**Arabidopsis thaliana At1g78850 (EP1-like glycoprotein 3)**

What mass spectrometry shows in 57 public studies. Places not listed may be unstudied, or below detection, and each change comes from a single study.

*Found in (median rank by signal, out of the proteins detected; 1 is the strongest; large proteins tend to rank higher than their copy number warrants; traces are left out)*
root [no. 72 of 4800 (7 studies, 1 to 1600)]
leaf epidermis [no. 98 of 3700 (1 study)]
leaf epidermis (Arabidopsis thaliana with Fusarium graminearum) [no. 100 of 3600 (1 study)]
shoot [no. 320 of 4400 (5 studies, 53 to 560)]
whole plant [no. 480 of 4600 (5 studies, 180 to 1100)]
seedling [no. 560 of 3800 (19 studies, middle half 320 to 920)]
seedling (Arabidopsis thaliana with Actinacidiphila bryophytorum) [no. 460 of 2400 (1 study)]
leaf [no. 490 of 2700 (12 studies, middle half 290 to 900)]
seedling (Arabidopsis thaliana with Actinacidiphila cocklensis) [no. 480 of 2400 (1 study)]
rosette [no. 590 of 3100 (4 studies, 350 to 740)]
phyllosphere (Methylobacterium extorquens with Arabidopsis thaliana) [no. 1400 of 2200 (1 study)]
seed [no. 2800 of 4600 (2 studies, 950 to 4600)]

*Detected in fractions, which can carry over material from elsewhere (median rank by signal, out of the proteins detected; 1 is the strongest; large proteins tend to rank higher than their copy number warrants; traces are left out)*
leaf, cell wall [no. 16 of 2300 (1 study)]
rosette, apoplast [no. 17 of 820 (1 study)]
leaf apoplast, apoplastic fluid (Arabidopsis thaliana with Albugo candida) [no. 67 of 2000 (1 study)]
leaf apoplast, apoplastic fluid [no. 63 of 1400 (2 studies, 52 to 74)]
leaf apoplast, apoplastic fluid (Arabidopsis thaliana with Albugo laibachii) [no. 81 of 2000 (1 study)]
hypocotyl, cytosol [no. 240 of 2900 (1 study)]
cotyledon, soluble fraction [no. 510 of 1800 (1 study)]

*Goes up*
roots of 11-day-old Arabidopsis thaliana seedlings; 10 mM KNO3 vs 1 mM KNO3, in Col-0 wild type: 2.5-fold (n=4)
roots of 11-day-old Arabidopsis thaliana seedlings; 10 mM KNO3 vs 1 mM KNO3, in anac mutant: 1.8-fold (n=3)
seeds of Arabidopsis thaliana Col-0; 72 h vs 48 h after imbibition: 3.8-fold (n=3)
seeds of Arabidopsis thaliana accession Col-0; imbibed (48 h) vs after-ripened seeds, monosomal fraction: 9.1-fold (n=3)
culture medium of Arabidopsis thaliana seedlings co-cultivated with Trichoderma harzianum CBS 226.95 in liquid PNM medium; 100 mM NaCl vs no added NaCl: 23-fold (n=3)
shoots of 14-day-old Arabidopsis thaliana seedlings grown on MS Gelzan plates; proUBQ10::sfGFP-MfnG (OMY-producing) vs wild type: 2-fold (n=3)
Arabidopsis thaliana Col-0 plants; carbon starvation vs control with carbon: 1.6-fold (n=4)

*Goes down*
roots of Arabidopsis thaliana seedlings; G. diazotrophicus PAL5 volatiles (21 days) vs no volatiles: 1.7-fold (n=3)
apoplastic cell wall-associated proteins extracted with CaCl2 from rosettes of Arabidopsis thaliana accession Col-0; cold acclimation vs non-acclimated: 2-fold (n=4)
rosettes of Arabidopsis thaliana Col-0 plants grown in 12 h light/12 h dark; lhy cca1 mutant vs wild type, both at 0 min twilight: 1.5-fold (n=3)
seeds of Arabidopsis thaliana accession Cvi-0 vs seeds of Arabidopsis thaliana accession Col-0; Cvi-0 vs Col-0, imbibed seeds, monosomal fraction: 2.9-fold (n=3)
whole Arabidopsis thaliana plants; var1-1 mutant vs wild type, at 22 °C: 1.5-fold (n=3)
Arabidopsis thaliana Col-0 plants; nitrogen starvation vs control with nitrogen: 11-fold (n=4)
Arabidopsis thaliana plants; nitrogen starvation vs control with nitrogen, in atg5 knockout: 5.7-fold (n=4)
Arabidopsis thaliana plants; nitrogen starvation vs control with nitrogen, in atg7 knockout: 11-fold (n=4)
Arabidopsis thaliana plants; nitrogen starvation vs control with nitrogen, in atg8 nine-gene mutant: 8.7-fold (n=4)